Title: Cavia porcellus RMC1, Mic1 domain-containing protein

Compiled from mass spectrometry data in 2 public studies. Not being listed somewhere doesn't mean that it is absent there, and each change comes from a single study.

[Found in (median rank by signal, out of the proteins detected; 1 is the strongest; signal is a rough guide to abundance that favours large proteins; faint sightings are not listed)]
• retina; no. 4100 of 6600 (1 study)
• choroid; no. 4100 of 6700 (1 study)

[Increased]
• left ventricle free wall of guinea pig hearts; aortic constriction plus isoproterenol heart failure vs sham control: 1.3× (n=4)